staufen double-stranded RNA binding protein 2 (STAU2), Sus scrofa [ENSSSCP00000006590]

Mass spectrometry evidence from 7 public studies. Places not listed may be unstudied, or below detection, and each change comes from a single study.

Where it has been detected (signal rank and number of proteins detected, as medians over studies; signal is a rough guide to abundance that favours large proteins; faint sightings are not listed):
• pituitary gland	no. 2900 of 6400 (1 study)
• pancreatic ductal organoids	no. 3800 of 8300 (1 study)
• left ventricle	no. 3000 of 5000 (1 study)
• longissimus dorsi muscle	no. 3100 of 5100 (1 study)
• right ventricle	no. 3200 of 5000 (1 study)
• left atrium	no. 3300 of 5200 (1 study)
• right atrium	no. 3400 of 5200 (1 study)
• anterior pituitary cells	no. 4100 of 6400 (1 study)
• pancreas	no. 4700 of 6900 (1 study)

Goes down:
• Duchenne muscular dystrophy model (DMD exon 52 deletion) vs wild type, in skeletal muscle (tibialis cranialis) of 3.5-month-old pigs: 1.5x (n=3)